# SCYL1 (N-terminal kinase-like protein) in Bos taurus

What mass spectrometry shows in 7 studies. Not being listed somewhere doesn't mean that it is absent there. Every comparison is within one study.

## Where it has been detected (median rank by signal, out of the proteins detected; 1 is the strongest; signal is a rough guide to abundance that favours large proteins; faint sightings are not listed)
* 8-12 cell embryo; rank 430 of 1600 (1 study)
* arcuate nucleus; rank 1600 of 4300 (1 study)
* submandibular gland; rank 1500 of 3100 (1 study)
* embryo; rank 1100 of 1700 (1 study)
* anterior pituitary; rank 1700 of 3800 (1 study)
* myoblasts; rank 2700 of 4800 (1 study)
* kidney; rank 3200 of 5200 (1 study)